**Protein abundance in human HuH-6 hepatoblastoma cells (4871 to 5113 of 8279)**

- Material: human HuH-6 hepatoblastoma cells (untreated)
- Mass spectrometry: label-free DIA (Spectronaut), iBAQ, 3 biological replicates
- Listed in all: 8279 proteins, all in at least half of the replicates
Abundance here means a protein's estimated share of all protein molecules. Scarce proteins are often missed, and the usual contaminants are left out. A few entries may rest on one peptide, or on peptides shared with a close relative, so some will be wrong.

4871. Non-structural maintenance of chromosomes element 4 homolog A (NSMCE4A) [Q9NXX6]: 5.4 ppm
4872. tRNA N(3)-cytidine methyltransferase METTL8, mitochondrial (METTL8) [Q9H825]: 5.4 ppm
4873. Rab11 family-interacting protein 4 (RAB11FIP4) [Q86YS3]: 5.4 ppm
4874. Chimeric ERCC6-PGBD3 protein (ERCC6) [P0DP91]: 5.4 ppm
4875. Autophagy-related protein 13 (ATG13) [O75143]: 5.4 ppm
4876. Ubiquitin-like protein 7 (UBL7) [Q96S82]: 5.4 ppm
4877. Ubiquitin-associated protein 1 (UBAP1) [Q9NZ09]: 5.4 ppm
4878. Calcium/calmodulin-dependent protein kinase type II subunit gamma (CAMK2G) [Q13555]: 5.4 ppm
4879. Receptor expression-enhancing protein 3 (REEP3) [Q6NUK4]: 5.4 ppm
4880. Trans-Golgi network integral membrane protein 2 (TGOLN2) [O43493]: 5.4 ppm
4881. Protein tyrosine phosphatase type IVA 2 (PTP4A2) [Q12974]: 5.4 ppm
4882. Semaphorin-7A (SEMA7A) [O75326]: 5.4 ppm
4883. LIM domain-containing protein ajuba (AJUBA) [Q96IF1]: 5.4 ppm
4884. Mesoderm induction early response protein 1 (MIER1) [Q8N108]: 5.4 ppm
4885. Transforming acidic coiled-coil-containing protein 2 (TACC2) [O95359]: 5.4 ppm
4886. Serine/threonine-protein phosphatase 6 regulatory subunit 2 (PPP6R2) [O75170]: 5.4 ppm
4887. Serine/threonine-protein kinase MRCK beta (CDC42BPB) [Q9Y5S2]: 5.4 ppm
4888. Low-density lipoprotein receptor-related protein 2 (LRP2) [P98164]: 5.4 ppm
4889. Serine/threonine-protein kinase RIO3 (RIOK3) [O14730]: 5.3 ppm
4890. Neutral amino acid transporter A (SLC1A4) [P43007]: 5.3 ppm
4891. Cytoskeleton-associated protein 2 (CKAP2) [Q8WWK9]: 5.3 ppm
4892. Progranulin (GRN) [P28799]: 5.3 ppm
4893. DDB1- and CUL4-associated factor 16 (DCAF16) [Q9NXF7]: 5.3 ppm
4894. Histone deacetylase complex subunit SAP130 (SAP130) [Q9H0E3]: 5.3 ppm
4895. WD repeat domain phosphoinositide-interacting protein 3 (WDR45B) [Q5MNZ6]: 5.3 ppm
4896. Pre-mRNA cleavage complex 2 protein Pcf11 (PCF11) [O94913]: 5.3 ppm
4897. Interleukin-1 receptor-associated kinase 1 (IRAK1) [P51617]: 5.3 ppm
4898. 5'-nucleotidase domain-containing protein 3 (NT5DC3) [Q86UY8]: 5.3 ppm
4899. CKLF-like MARVEL transmembrane domain-containing protein 4 (CMTM4) [Q8IZR5]: 5.3 ppm
4900. Ribosome quality control complex subunit TCF25 (TCF25) [Q9BQ70]: 5.3 ppm
4901. Neuromodulin (GAP43) [P17677]: 5.3 ppm
4902. Complex I assembly factor TMEM126B, mitochondrial (TMEM126B) [Q8IUX1]: 5.3 ppm
4903. Dual specificity protein kinase CLK3 (CLK3) [P49761]: 5.3 ppm
4904. Zinc finger CCHC domain-containing protein 17 (ZCCHC17) [Q9NP64]: 5.3 ppm
4905. Gigaxonin (GAN) [Q9H2C0]: 5.3 ppm
4906. GDP-Man:Man(3)GlcNAc(2)-PP-Dol alpha-1,2-mannosyltransferase (ALG11) [Q2TAA5]: 5.3 ppm
4907. Anaphase-promoting complex subunit 2 (ANAPC2) [Q9UJX6]: 5.3 ppm
4908. Biogenesis of lysosome-related organelles complex 1 subunit 4 (BLOC1S4) [Q9NUP1]: 5.3 ppm
4909. Tsukushi (TSKU) [Q8WUA8]: 5.3 ppm
4910. CDKN2A-interacting protein (CDKN2AIP) [Q9NXV6]: 5.3 ppm
4911. Small integral membrane protein 26 (SMIM26) [A0A096LP01]: 5.3 ppm
4912. SCL-interrupting locus protein (STIL) [Q15468]: 5.3 ppm
4913. Histone-lysine N-methyltransferase EZH2 (EZH2) [Q15910]: 5.3 ppm
4914. Peroxiredoxin-like 2C (PRXL2C) [Q7RTV5]: 5.3 ppm
4915. T-cell immunomodulatory protein (ITFG1) [Q8TB96]: 5.3 ppm
4916. Transmembrane protein 222 (TMEM222) [Q9H0R3]: 5.3 ppm
4917. Protein zwilch homolog (ZWILCH) [Q9H900]: 5.3 ppm
4918. Ferrochelatase, mitochondrial (FECH) [P22830]: 5.3 ppm
4919. Gamma-secretase subunit APH-1A (APH1A) [Q96BI3]: 5.3 ppm
4920. Pyroglutamyl-peptidase 1 (PGPEP1) [Q9NXJ5]: 5.2 ppm
4921. 3-oxoacyl-[acyl-carrier-protein] synthase, mitochondrial (OXSM) [Q9NWU1]: 5.2 ppm
4922. Serine beta-lactamase-like protein LACTB, mitochondrial (LACTB) [P83111]: 5.2 ppm
4923. Serine/threonine-protein kinase Nek3 (NEK3) [P51956]: 5.2 ppm
4924. Cyclin-H (CCNH) [P51946]: 5.2 ppm
4925. Uncharacterized protein C1orf50 (C1orf50) [Q9BV19]: 5.2 ppm
4926. RAB11-binding protein RELCH (RELCH) [Q9P260]: 5.2 ppm
4927. 2-(3-amino-3-carboxypropyl)histidine synthase subunit 1 (DPH1) [Q9BZG8]: 5.2 ppm
4928. Decreased expression in renal and prostate cancer protein (DERPC) [P0CG12]: 5.2 ppm
4929. Transmembrane 9 superfamily member 1 (TM9SF1) [O15321]: 5.2 ppm
4930. Sperm-associated antigen 1 (SPAG1) [Q07617]: 5.2 ppm
4931. Fragile X messenger ribonucleoprotein 1 (FMR1) [Q06787]: 5.2 ppm
4932. Kinetochore protein Nuf2 (NUF2) [Q9BZD4]: 5.2 ppm
4933. SOSS complex subunit B2 (NABP1) [Q96AH0]: 5.2 ppm
4934. Ras GTPase-activating-like protein IQGAP3 (IQGAP3) [Q86VI3]: 5.2 ppm
4935. CUE domain-containing protein 2 (CUEDC2) [Q9H467]: 5.2 ppm
4936. Endonuclease/exonuclease/phosphatase family domain-containing protein 1 (EEPD1) [Q7L9B9]: 5.2 ppm
4937. Pyridine nucleotide-disulfide oxidoreductase domain-containing protein 1 (PYROXD1) [Q8WU10]: 5.2 ppm
4938. Beta-glucuronidase (GUSB) [P08236]: 5.2 ppm
4939. Small VCP/p97-interacting protein (SVIP) [Q8NHG7]: 5.2 ppm
4940. NLR family member X1 (NLRX1) [Q86UT6]: 5.2 ppm
4941. Probable tRNA(His) guanylyltransferase (THG1L) [Q9NWX6]: 5.2 ppm
4942. Centromere protein F (CENPF) [P49454]: 5.1 ppm
4943. Centromere protein H (CENPH) [Q9H3R5]: 5.1 ppm
4944. Nonsense-mediated mRNA decay factor SMG8 (SMG8) [Q8ND04]: 5.1 ppm
4945. Condensin-2 complex subunit D3 (NCAPD3) [P42695]: 5.1 ppm
4946. Late secretory pathway protein AVL9 homolog (AVL9) [Q8NBF6]: 5.1 ppm
4947. Centrosomal protein of 44 kDa (CEP44) [Q9C0F1]: 5.1 ppm
4948. Peroxisomal biogenesis factor 3 (PEX3) [P56589]: 5.1 ppm
4949. Serine palmitoyltransferase 3 (SPTLC3) [Q9NUV7]: 5.1 ppm
4950. H/ACA ribonucleoprotein complex non-core subunit NAF1 (NAF1) [Q96HR8]: 5.1 ppm
4951. Uncharacterized protein FAM241A (FAM241A) [Q8N8J7]: 5.1 ppm
4952. Kinesin-like protein KIF13B (KIF13B) [Q9NQT8]: 5.1 ppm
4953. Condensin-2 complex subunit G2 (NCAPG2) [Q86XI2]: 5.1 ppm
4954. Peroxisomal membrane protein PEX13 (PEX13) [Q92968]: 5.1 ppm
4955. Kinase suppressor of Ras 1 (KSR1) [Q8IVT5]: 5.1 ppm
4956. Mitochondrial 10-formyltetrahydrofolate dehydrogenase (ALDH1L2) [Q3SY69]: 5.1 ppm
4957. Transmembrane emp24 domain-containing protein 3 (TMED3) [Q9Y3Q3]: 5.1 ppm
4958. Protein FAM118B (FAM118B) [Q9BPY3]: 5.1 ppm
4959. Kelch repeat and BTB domain-containing protein 2 (KBTBD2) [Q8IY47]: 5.1 ppm
4960. DNA-directed RNA polymerase III subunit RPC1 (POLR3A) [O14802]: 5.1 ppm
4961. TIMELESS-interacting protein (TIPIN) [Q9BVW5]: 5.1 ppm
4962. Telomerase Cajal body protein 1 (WRAP53) [Q9BUR4]: 5.1 ppm
4963. Lysophosphatidylcholine acyltransferase 2 (LPCAT2) [Q7L5N7]: 5.1 ppm
4964. Filamin A-interacting protein 1-like (FILIP1L) [Q4L180]: 5.1 ppm
4965. Transforming growth factor beta-1 proprotein (TGFB1) [P01137]: 5.1 ppm
4966. E3 ubiquitin-protein ligase XIAP (XIAP) [P98170]: 5.1 ppm
4967. CCR4-NOT transcription complex subunit 8 (CNOT8) [Q9UFF9]: 5.1 ppm
4968. VPS35 endosomal protein-sorting factor-like (VPS35L) [Q7Z3J2]: 5.1 ppm
4969. Xyloside xylosyltransferase 1 (XXYLT1) [Q8NBI6]: 5 ppm
4970. Calcium uptake protein 2, mitochondrial (MICU2) [Q8IYU8]: 5 ppm
4971. DNA excision repair protein ERCC-6-like (ERCC6L) [Q2NKX8]: 5 ppm
4972. Cell death regulator Aven (AVEN) [Q9NQS1]: 5 ppm
4973. E3 ubiquitin-protein ligase NEDD4 (NEDD4) [P46934]: 5 ppm
4974. MAGUK p55 subfamily member 2 (MPP2) [Q14168]: 5 ppm
4975. Diacylglycerol lipase-beta (DAGLB) [Q8NCG7]: 5 ppm
4976. Protein FAM177A1 (FAM177A1) [Q8N128]: 5 ppm
4977. Phosphorylase b kinase gamma catalytic chain, liver/testis isoform (PHKG2) [P15735]: 5 ppm
4978. NADH dehydrogenase [ubiquinone] flavoprotein 3, mitochondrial (NDUFV3) [P56181]: 5 ppm
4979. Major centromere autoantigen B (CENPB) [P07199]: 5 ppm
4980. WD repeat-containing protein 62 (WDR62) [O43379]: 5 ppm
4981. Thiol S-methyltransferase TMT1A (TMT1A) [Q9H8H3]: 5 ppm
4982. CUB domain-containing protein 1 (CDCP1) [Q9H5V8]: 5 ppm
4983. Acyl-CoA-binding domain-containing protein 5 (ACBD5) [Q5T8D3]: 5 ppm
4984. Uracil phosphoribosyltransferase homolog (UPRT) [Q96BW1]: 5 ppm
4985. Rab GTPase-activating protein 1 (RABGAP1) [Q9Y3P9]: 5 ppm
4986. KxDL motif-containing protein 1 (KXD1) [Q9BQD3]: 5 ppm
4987. Pericentriolar material 1 protein (PCM1) [Q15154]: 5 ppm
4988. Iron-sulfur cluster co-chaperone protein HscB (HSCB) [Q8IWL3]: 5 ppm
4989. Ribosomal protein S6 kinase alpha-4 (RPS6KA4) [O75676]: 5 ppm
4990. UAP56-interacting factor (FYTTD1) [Q96QD9]: 5 ppm
4991. Uncharacterized protein C1orf226 (C1orf226) [A1L170]: 5 ppm
4992. Cyclin-dependent kinase 12 (CDK12) [Q9NYV4]: 5 ppm
4993. Meiotic nuclear division protein 1 homolog (MND1) [Q9BWT6]: 5 ppm
4994. Polypeptide N-acetylgalactosaminyltransferase 6 (GALNT6) [Q8NCL4]: 5 ppm
4995. Dolichyl-diphosphooligosaccharide--protein glycosyltransferase subunit KCP2 (KRTCAP2) [Q8N6L1]: 5 ppm
4996. Iron-sulfur cluster transfer protein NUBPL (NUBPL) [Q8TB37]: 5 ppm
4997. N-glycosylase/DNA lyase (OGG1) [O15527]: 5 ppm
4998. Transcription initiation factor TFIID subunit 6 (TAF6) [P49848]: 5 ppm
4999. Poly(rC)-binding protein 3 (PCBP3) [P57721]: 5 ppm
5000. Retinol dehydrogenase 10 (RDH10) [Q8IZV5]: 5 ppm
5001. Engulfment and cell motility protein 2 (ELMO2) [Q96JJ3]: 5 ppm
5002. Ribosomal protein S6 kinase beta-2 (RPS6KB2) [Q9UBS0]: 4.9 ppm
5003. Growth factor receptor-bound protein 7 (GRB7) [Q14451]: 4.9 ppm
5004. Branched-chain alpha-ketoacid dehydrogenase kinase (BCKDK) [O14874]: 4.9 ppm
5005. Ubiquitin-conjugating enzyme E2 J2 (UBE2J2) [Q8N2K1]: 4.9 ppm
5006. Remodeling and spacing factor 1 (RSF1) [Q96T23]: 4.9 ppm
5007. Single Ig IL-1-related receptor (SIGIRR) [Q6IA17]: 4.9 ppm
5008. Programmed cell death protein 2 (PDCD2) [Q16342]: 4.9 ppm
5009. Glucoside xylosyltransferase 1 (GXYLT1) [Q4G148]: 4.9 ppm
5010. Nucleotidyltransferase MB21D2 (MB21D2) [Q8IYB1]: 4.9 ppm
5011. PDZ domain-containing protein GIPC2 (GIPC2) [Q8TF65]: 4.9 ppm
5012. rRNA-processing protein UTP23 homolog (UTP23) [Q9BRU9]: 4.9 ppm
5013. Protein strawberry notch homolog 1 (SBNO1) [A3KN83]: 4.9 ppm
5014. STING ER exit protein (STEEP1) [Q9H5V9]: 4.9 ppm
5015. Solute carrier family 12 member 7 (SLC12A7) [Q9Y666]: 4.9 ppm
5016. STAGA complex 65 subunit gamma (SUPT7L) [O94864]: 4.9 ppm
5017. Integrator complex subunit 1 (INTS1) [Q8N201]: 4.9 ppm
5018. Terminal nucleotidyltransferase 4B (TENT4B) [Q8NDF8]: 4.9 ppm
5019. Integrator complex subunit 5 (INTS5) [Q6P9B9]: 4.9 ppm
5020. Histone-lysine N-methyltransferase SMYD3 (SMYD3) [Q9H7B4]: 4.9 ppm
5021. N-acetylglucosamine-1-phosphodiester alpha-N-acetylglucosaminidase (NAGPA) [Q9UK23]: 4.9 ppm
5022. Unconventional myosin-Vb (MYO5B) [Q9ULV0]: 4.9 ppm
5023. Beta-mannosidase (MANBA) [O00462]: 4.9 ppm
5024. Glycosylated lysosomal membrane protein (GLMP) [Q8WWB7]: 4.9 ppm
5025. Carboxypeptidase N subunit 2 (CPN2) [P22792]: 4.9 ppm
5026. BBSome complex member BBS1 (BBS1) [Q8NFJ9]: 4.9 ppm
5027. Zinc finger protein 787 (ZNF787) [Q6DD87]: 4.9 ppm
5028. DNA-directed RNA polymerase III subunit RPC2 (POLR3B) [Q9NW08]: 4.8 ppm
5029. Protein Mis18-alpha (MIS18A) [Q9NYP9]: 4.8 ppm
5030. Vacuolar protein sorting-associated protein 37C (VPS37C) [A5D8V6]: 4.8 ppm
5031. Neural cell adhesion molecule 1 (NCAM1) [P13591]: 4.8 ppm
5032. Zinc finger protein 92 (ZNF92) [Q03936]: 4.8 ppm
5033. Phospholipid-transporting ATPase IF (ATP11B) [Q9Y2G3]: 4.8 ppm
5034. Centrosomal protein of 170 kDa (CEP170) [Q5SW79]: 4.8 ppm
5035. Neuron navigator 2 (NAV2) [Q8IVL1]: 4.8 ppm
5036. Succinate dehydrogenase assembly factor 3, mitochondrial (SDHAF3) [Q9NRP4]: 4.8 ppm
5037. E3 ubiquitin-protein ligase MGRN1 (MGRN1) [O60291]: 4.8 ppm
5038. B-cell CLL/lymphoma 9-like protein (BCL9L) [Q86UU0]: 4.8 ppm
5039. Proton-transporting V-type ATPase complex assembly regulator TMEM9 (TMEM9) [Q9P0T7]: 4.8 ppm
5040. TRIO and F-actin-binding protein (TRIOBP) [Q9H2D6]: 4.8 ppm
5041. BTB/POZ domain-containing protein KCTD9 (KCTD9) [Q7L273]: 4.8 ppm
5042. Insulin-like growth factor 2 (IGF2) [P01344]: 4.8 ppm
5043. BSD domain-containing protein 1 (BSDC1) [Q9NW68]: 4.8 ppm
5044. Ankyrin repeat domain-containing protein 13A (ANKRD13A) [Q8IZ07]: 4.8 ppm
5045. Ketosamine-3-kinase (FN3KRP) [Q9HA64]: 4.8 ppm
5046. Protein unc-13 homolog B (UNC13B) [O14795]: 4.8 ppm
5047. Carnosine N-methyltransferase (CARNMT1) [Q8N4J0]: 4.8 ppm
5048. Protein PIMREG (PIMREG) [Q9BSJ6]: 4.8 ppm
5049. Ubiquitin-conjugating enzyme E2 D3 (UBE2D3) [P61077]: 4.8 ppm
5050. Exocyst complex component 8 (EXOC8) [Q8IYI6]: 4.8 ppm
5051. Inositol hexakisphosphate kinase 1 (IP6K1) [Q92551]: 4.8 ppm
5052. Transmembrane protein 245 (TMEM245) [Q9H330]: 4.8 ppm
5053. Ras-related protein Rab-4B (RAB4B) [P61018]: 4.8 ppm
5054. Guanine nucleotide-binding protein subunit beta-like protein 1 (GNB1L) [Q9BYB4]: 4.8 ppm
5055. Mediator of RNA polymerase II transcription subunit 11 (MED11) [Q9P086]: 4.8 ppm
5056. Ubiquitin-related modifier 1 (URM1) [Q9BTM9]: 4.8 ppm
5057. FAD-linked sulfhydryl oxidase ALR (GFER) [P55789]: 4.8 ppm
5058. HAUS augmin-like complex subunit 2 (HAUS2) [Q9NVX0]: 4.8 ppm
5059. Proline/serine-rich coiled-coil protein 1 (PSRC1) [Q6PGN9]: 4.7 ppm
5060. Rab proteins geranylgeranyltransferase component A 2 (CHML) [P26374]: 4.7 ppm
5061. Nuclear speckle splicing regulatory protein 1 (NSRP1) [Q9H0G5]: 4.7 ppm
5062. UPF0669 protein C6orf120 (C6orf120) [Q7Z4R8]: 4.7 ppm
5063. Metaxin-3 (MTX3) [Q5HYI7]: 4.7 ppm
5064. ADP-ribosylation factor-binding protein GGA3 (GGA3) [Q9NZ52]: 4.7 ppm
5065. RNA polymerase II-associated protein 1 (RPAP1) [Q9BWH6]: 4.7 ppm
5066. Lumican (LUM) [P51884]: 4.7 ppm
5067. Nuclear envelope integral membrane protein 1 (NEMP1) [O14524]: 4.7 ppm
5068. ELL-associated factor 1 (EAF1) [Q96JC9]: 4.7 ppm
5069. Zinc finger protein 185 (ZNF185) [O15231]: 4.7 ppm
5070. Homer protein homolog 1 (HOMER1) [Q86YM7]: 4.7 ppm
5071. Signal transducer and activator of transcription 2 (STAT2) [P52630]: 4.7 ppm
5072. Serine/threonine-protein phosphatase 2A 56 kDa regulatory subunit alpha isoform (PPP2R5A) [Q15172]: 4.7 ppm
5073. A-kinase anchor protein 10, mitochondrial (AKAP10) [O43572]: 4.7 ppm
5074. Monoacylglycerol lipase ABHD6 (ABHD6) [Q9BV23]: 4.7 ppm
5075. Ankyrin-3 (ANK3) [Q12955]: 4.7 ppm
5076. Diacylglycerol O-acyltransferase 1 (DGAT1) [O75907]: 4.7 ppm
5077. Small glutamine-rich tetratricopeptide repeat-containing protein beta (SGTB) [Q96EQ0]: 4.7 ppm
5078. Trafficking protein particle complex subunit 11 (TRAPPC11) [Q7Z392]: 4.7 ppm
5079. Inositol hexakisphosphate and diphosphoinositol-pentakisphosphate kinase 2 (PPIP5K2) [O43314]: 4.7 ppm
5080. Choline transporter-like protein 1 (SLC44A1) [Q8WWI5]: 4.7 ppm
5081. Citramalyl-CoA lyase, mitochondrial (CLYBL) [Q8N0X4]: 4.7 ppm
5082. Inositol 1,4,5-triphosphate receptor associated 2 (IRAG2) [Q12912]: 4.7 ppm
5083. RNA/RNP complex-1-interacting phosphatase (DUSP11) [O75319]: 4.7 ppm
5084. Tubulin-specific chaperone cofactor E-like protein (TBCEL) [Q5QJ74]: 4.7 ppm
5085. Serine/threonine-protein kinase TAO1 (TAOK1) [Q7L7X3]: 4.7 ppm
5086. N-acetyllactosaminide beta-1,3-N-acetylglucosaminyltransferase 2 (B3GNT2) [Q9NY97]: 4.7 ppm
5087. Glutathione S-transferase A4 (GSTA4) [O15217]: 4.7 ppm
5088. Nucleolar protein 8 (NOL8) [Q76FK4]: 4.7 ppm
5089. Copine-2 (CPNE2) [Q96FN4]: 4.7 ppm
5090. Phytanoyl-CoA hydroxylase-interacting protein-like (PHYHIPL) [Q96FC7]: 4.7 ppm
5091. Cell division control protein 6 homolog (CDC6) [Q99741]: 4.7 ppm
5092. Prostaglandin F2 receptor negative regulator (PTGFRN) [Q9P2B2]: 4.7 ppm
5093. Cytoplasmic dynein 2 intermediate chain 2 (DYNC2I2) [Q96EX3]: 4.7 ppm
5094. Nuclear receptor-binding factor 2 (NRBF2) [Q96F24]: 4.7 ppm
5095. F-BAR and double SH3 domains protein 2 (FCHSD2) [O94868]: 4.7 ppm
5096. Transient receptor potential cation channel subfamily V member 2 (TRPV2) [Q9Y5S1]: 4.6 ppm
5097. DNA-directed RNA polymerase III subunit RPC4 (POLR3D) [P05423]: 4.6 ppm
5098. Chromodomain-helicase-DNA-binding protein 1 (CHD1) [O14646]: 4.6 ppm
5099. Aldo-keto reductase family 1 member D1 (AKR1D1) [P51857]: 4.6 ppm
5100. Tyrosine-protein kinase JAK1 (JAK1) [P23458]: 4.6 ppm
5101. 6-phosphofructo-2-kinase/fructose-2,6-bisphosphatase 3 (PFKFB3) [Q16875]: 4.6 ppm
5102. UDP-galactose translocator (SLC35A2) [P78381]: 4.6 ppm
5103. Phosphatidylinositol-3-phosphate phosphatase MTMR1 (MTMR1) [Q13613]: 4.6 ppm
5104. Erbin (ERBIN) [Q96RT1]: 4.6 ppm
5105. Mitotic checkpoint serine/threonine-protein kinase BUB1 (BUB1) [O43683]: 4.6 ppm
5106. Proto-oncogene c-Rel (REL) [Q04864]: 4.6 ppm
5107. Cyclic AMP-dependent transcription factor ATF-1 (ATF1) [P18846]: 4.6 ppm
5108. Arginine-hydroxylase NDUFAF5, mitochondrial (NDUFAF5) [Q5TEU4]: 4.6 ppm
5109. Ankyrin repeat domain-containing protein 17 (ANKRD17) [O75179]: 4.6 ppm
5110. tRNA pseudouridine(38/39) synthase (PUS3) [Q9BZE2]: 4.6 ppm
5111. Eukaryotic elongation factor 2 kinase (EEF2K) [O00418]: 4.6 ppm
5112. HAUS augmin-like complex subunit 5 (HAUS5) [O94927]: 4.6 ppm
5113. Cytohesin-3 (CYTH3) [O43739]: 4.6 ppm